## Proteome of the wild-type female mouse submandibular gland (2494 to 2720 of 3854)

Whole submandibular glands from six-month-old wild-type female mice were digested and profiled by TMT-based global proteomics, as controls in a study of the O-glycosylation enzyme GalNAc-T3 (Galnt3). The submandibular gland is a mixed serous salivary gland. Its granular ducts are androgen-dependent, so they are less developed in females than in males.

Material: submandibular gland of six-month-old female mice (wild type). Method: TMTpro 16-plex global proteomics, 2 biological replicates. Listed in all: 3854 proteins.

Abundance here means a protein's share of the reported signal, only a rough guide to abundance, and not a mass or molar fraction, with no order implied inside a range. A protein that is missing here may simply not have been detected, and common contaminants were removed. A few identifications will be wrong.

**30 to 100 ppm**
gene,protein_name
Afg1l,AFG1-like ATPase
Akap8,A-kinase anchor protein 8
Apoc3,Apolipoprotein C-III
Atg16l1,Autophagy-related protein 16-1
Aup1,Lipid droplet-regulating VLDL assembly factor AUP1
Bag1,BAG family molecular chaperone regulator 1
Bola1,BolA-like protein 1
Cfdp1,Craniofacial development protein 1
Cisd3,"CDGSH iron-sulfur domain-containing protein 3, mitochondrial"
Coq7,"NADPH-dependent 3-demethoxyubiquinone 3-hydroxylase, mitochondrial"
Cul4a,Cullin-4A
Dgat1,Diacylglycerol O-acyltransferase 1
Drap1,Dr1-associated corepressor
Dynlrb1,Dynein light chain roadblock-type 1
Eif4ebp1,Eukaryotic translation initiation factor 4E-binding protein 1
Eipr1,EARP and GARP complex-interacting protein 1
Erap1,Endoplasmic reticulum aminopeptidase 1
Fahd1,"Oxaloacetate tautomerase FAHD1, mitochondrial"
Fam83h,Protein FAM83H
Fam91a1,Protein FAM91A1
Fkbp8,Peptidyl-prolyl cis-trans isomerase FKBP8
Gar1,H/ACA ribonucleoprotein complex subunit 1
Gimap4,GTPase IMAP family member 4
Gnao1,Guanine nucleotide-binding protein G(o) subunit alpha
Hdgfl2,Hepatoma-derived growth factor-related protein 2
Heatr5b,HEAT repeat-containing protein 5B
Hmox2,Heme oxygenase 2
Impdh2,Inosine-5'-monophosphate dehydrogenase 2
Itih5,Inter-alpha-trypsin inhibitor heavy chain H5
Lmbrd2,G-protein coupled receptor-associated protein LMBRD2
Lsm12,Protein LSM12
Mapre3,Microtubule-associated protein RP/EB family member 3
Mboat7,Membrane-bound acylglycerophosphatidylinositol O-acyltransferase MBOAT7
Mrpl11,Large ribosomal subunit protein uL11m
Mrpl37,Large ribosomal subunit protein mL37
Ndufb1,NADH dehydrogenase [ubiquinone] 1 beta subcomplex subunit 1
Nedd8,Ubiquitin-like protein NEDD8
Nme3,Nucleoside diphosphate kinase 3
Nufip2,FMR1-interacting protein NUFIP2
Nup62,Nuclear pore glycoprotein p62
Oard1,ADP-ribose glycohydrolase OARD1
Paip2b,Polyadenylate-binding protein-interacting protein 2B
Pcyt2,Ethanolamine-phosphate cytidylyltransferase
Polr2e,"DNA-directed RNA polymerases I, II, and III subunit RPABC1"
Prom1,Prominin-1
Psmb10,Proteasome subunit beta type-10
Rusf1,RUS family member 1
Sec23a,Protein transport protein Sec23A
Sft2d2,Vesicle transport protein SFT2B
Snx1,Sorting nexin-1
Stub1,E3 ubiquitin-protein ligase CHIP
Stx3,Syntaxin-3
Stx4,Syntaxin-4
Sun2,SUN domain-containing protein 2
Tap2,Antigen peptide transporter 2
Tatdn1,Deoxyribonuclease TATDN1
Tbcb,Tubulin-folding cofactor B
Tor1b,Torsin-1B
Wasl,Actin nucleation-promoting factor WASL

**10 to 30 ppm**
symbol,name
Abcb10,"ATP-binding cassette sub-family B member 10, mitochondrial"
Acsm3,"Acyl-coenzyme A synthetase ACSM3, mitochondrial"
Actr10,Actin-related protein 10
Adck1,AarF domain-containing protein kinase 1
Adipoq,Adiponectin
Adss1,Adenylosuccinate synthetase isozyme 1
Ano10,Anoctamin-10
Arl2,ADP-ribosylation factor-like protein 2
Arsb,Arylsulfatase B
Atp8b1,Phospholipid-transporting ATPase IC
Bag2,BAG family molecular chaperone regulator 2
Bax,Apoptosis regulator BAX
Bud31,Protein BUD31 homolog
Camk1,Calcium/calmodulin-dependent protein kinase type 1
Cc2d1b,Coiled-coil and C2 domain-containing protein 1B
Ccdc43,Coiled-coil domain-containing protein 43
Ccdc90b,"Coiled-coil domain-containing protein 90B, mitochondrial"
Ccz1,Vacuolar fusion protein CCZ1 homolog
Cfi,Complement factor I
Cnn2,Calponin-2
Commd3,COMM domain-containing protein 3
Comtd1,Catechol O-methyltransferase domain-containing protein 1
Cpsf1,Cleavage and polyadenylation specificity factor subunit 1
Cpsf2,Cleavage and polyadenylation specificity factor subunit 2
Ctsf,Cathepsin F
Dcakd,Dephospho-CoA kinase domain-containing protein
Dctn4,Dynactin subunit 4
Deptor,DEP domain-containing mTOR-interacting protein
Dnajb1,DnaJ homolog subfamily B member 1
Dnajc9,DnaJ homolog subfamily C member 9
Dpp4,Dipeptidyl peptidase 4
Dusp23,Dual specificity protein phosphatase 23
Ebag9,Receptor-binding cancer antigen expressed on SiSo cells
Ecm1,Extracellular matrix protein 1
Eefsec,Selenocysteine-specific elongation factor
Eloc,Elongin-C
Elp1,Elongator complex protein 1
Emc8,ER membrane protein complex subunit 8
Ergic3,Endoplasmic reticulum-Golgi intermediate compartment protein 3
Etfrf1,Electron transfer flavoprotein regulatory factor 1
Exoc2,Exocyst complex component 2
Fkbp5,Peptidyl-prolyl cis-trans isomerase FKBP5
Fndc3b,Fibronectin type III domain-containing protein 3B
Fnta,Protein farnesyltransferase/geranylgeranyltransferase type-1 subunit alpha
Gdpgp1,GDP-D-glucose phosphorylase 1
Gfm2,"Ribosome-releasing factor 2, mitochondrial"
Gnpda1,Glucosamine-6-phosphate deaminase 1
Golph3l,Golgi phosphoprotein 3-like
Gorasp1,Golgi reassembly-stacking protein 1
Grk2,Beta-adrenergic receptor kinase 1
Gsk3b,Glycogen synthase kinase-3 beta
Hbs1l,HBS1-like protein
Hcls1,Hematopoietic lineage cell-specific protein
Hddc2,5'-deoxynucleotidase HDDC2
Hdhd3,Haloacid dehalogenase-like hydrolase domain-containing protein 3
Hectd1,E3 ubiquitin-protein ligase HECTD1
Herpud1,Homocysteine-responsive endoplasmic reticulum-resident ubiquitin-like domain member 1 protein
Hint3,Adenosine 5'-monophosphoramidase HINT3
Homer2,Homer protein homolog 2
Htatsf1,17S U2 SnRNP complex component HTATSF1
Htra2,"Serine protease HTRA2, mitochondrial"
Ifi30,Gamma-interferon-inducible lysosomal thiol reductase
Inpp1,Inositol polyphosphate 1-phosphatase
Inpp5j,"Phosphatidylinositol 4,5-bisphosphate 5-phosphatase A"
Ints4,Integrator complex subunit 4
Ipo4,Importin-4
Isyna1,Inositol-3-phosphate synthase 1
Itch,E3 ubiquitin-protein ligase Itchy
Itfg1,T-cell immunomodulatory protein
Jchain,Immunoglobulin J chain
Kif13a,Kinesin-like protein KIF13A
Larp4b,La-related protein 4B
Lig3,DNA ligase 3
Lsg1,Large subunit GTPase 1 homolog
Mcat,"Malonyl-CoA-acyl carrier protein transacylase, mitochondrial"
Mcee,"Methylmalonyl-CoA epimerase, mitochondrial"
Mpv17,Mitochondrial inner membrane protein Mpv17
Mrc1,Macrophage mannose receptor 1
Mrpl15,Large ribosomal subunit protein uL15m
Mrpl9,Large ribosomal subunit protein bL9m
Mthfs,5-formyltetrahydrofolate cyclo-ligase
Mtm1,Myotubularin
Mtmr10,Myotubularin-related protein 10
Mtmr2,"Phosphatidylinositol-3,5-bisphosphate 3-phosphatase MTMR2"
Myadm,Myeloid-associated differentiation marker
Myo5b,Unconventional myosin-Vb
Naalad2,N-acetylated-alpha-linked acidic dipeptidase 2
Nadk2,"NAD kinase 2, mitochondrial"
Ndst1,Bifunctional heparan sulfate N-deacetylase/N-sulfotransferase 1
Nemf,Ribosome quality control complex subunit NEMF
Nmral1,NmrA-like family domain-containing protein 1
Nt5c3b,7-methylguanosine phosphate-specific 5'-nucleotidase
Nudcd2,NudC domain-containing protein 2
Nup133,Nuclear pore complex protein Nup133
Nup85,Nuclear pore complex protein Nup85
Osbpl8,Oxysterol-binding protein-related protein 8
Patj,InaD-like protein
Pde4dip,Myomegalin
Pgm5,Phosphoglucomutase-like protein 5
Phlda1,Pleckstrin homology-like domain family A member 1
Pithd1,PITH domain-containing protein 1
Plcb3,"1-phosphatidylinositol 4,5-bisphosphate phosphodiesterase beta-3"
Pmpcb,Mitochondrial-processing peptidase subunit beta
Pnn,Pinin
Pnpt1,"Polyribonucleotide nucleotidyltransferase 1, mitochondrial"
Polr2b,DNA-directed RNA polymerase II subunit RPB2
Pon1,Serum paraoxonase/arylesterase 1
Ppme1,Protein phosphatase methylesterase 1
Ppp1r13l,RelA-associated inhibitor
Ppp2r5a,Serine/threonine-protein phosphatase 2A 56 kDa regulatory subunit alpha isoform
Ppp2r5e,Serine/threonine-protein phosphatase 2A 56 kDa regulatory subunit epsilon isoform
Prmt5,Protein arginine N-methyltransferase 5
Psmb9,Proteasome subunit beta type-9
Psmd9,26S proteasome non-ATPase regulatory subunit 9
Psme3,Proteasome activator complex subunit 3
Ptpn23,Tyrosine-protein phosphatase non-receptor type 23
Ptpra,Receptor-type tyrosine-protein phosphatase alpha
Rab21,Ras-related protein Rab-21
Rab25,Ras-related protein Rab-25
Rad23a,UV excision repair protein RAD23 homolog A
Raver1,Ribonucleoprotein PTB-binding 1
Rbm22,Pre-mRNA-splicing factor RBM22
Rcor1,REST corepressor 1
Ric8a,Chaperone Ric-8A
RO60,RNA-binding protein Ro60
Rras2,Ras-related protein R-Ras2
Sart1,U4/U6.U5 tri-snRNP-associated protein 1
Sccpdh,Saccharopine dehydrogenase-like oxidoreductase
Sdcbp,Syntenin-1
Septin8,Septin-8
Serpinb5,Serpin B5
Slc25a24,Mitochondrial adenyl nucleotide antiporter SLC25A24
Slc25a51,Mitochondrial nicotinamide adenine dinucleotide transporter SLC25A51
Slc29a1,Equilibrative nucleoside transporter 1
Slc2a4,"Solute carrier family 2, facilitated glucose transporter member 4"
Slc44a2,Choline transporter-like protein 2
Smpd4,Sphingomyelin phosphodiesterase 4
Snx27,Sorting nexin-27
Sorl1,Sortilin-related receptor
Sra1,Steroid receptor RNA activator 1
Stam,Signal transducing adapter molecule 1
Stk38,Serine/threonine-protein kinase 38
Stk38l,Serine/threonine-protein kinase 38-like
Sun1,SUN domain-containing protein 1
Supv3l1,"ATP-dependent RNA helicase SUPV3L1, mitochondrial"
Swap70,Switch-associated protein 70
Timm10,Mitochondrial import inner membrane translocase subunit Tim10
Tiprl,TIP41-like protein
Trappc3,Trafficking protein particle complex subunit 3
Trappc5,Trafficking protein particle complex subunit 5
Trim25,E3 ubiquitin/ISG15 ligase TRIM25
Ube2v2,Ubiquitin-conjugating enzyme E2 variant 2
Ubtd1,Ubiquitin domain-containing protein 1
Urah,5-hydroxyisourate hydrolase
Urod,Uroporphyrinogen decarboxylase
Uros,Uroporphyrinogen-III synthase
Usp16,Ubiquitin carboxyl-terminal hydrolase 16
Vps18,Vacuolar protein sorting-associated protein 18 homolog
Vrk1,Serine/threonine-protein kinase VRK1
Vta1,Vacuolar protein sorting-associated protein VTA1 homolog
Vti1b,Vesicle transport through interaction with t-SNAREs homolog 1B
Wdr77,Methylosome protein WDR77
Xpo7,Exportin-7
Xrcc5,X-ray repair cross-complementing protein 5
Xrn2,5'-3' exoribonuclease 2
Yipf5,Protein YIPF5
Zfpl1,Zinc finger protein-like 1
Zw10,Centromere/kinetochore protein zw10 homolog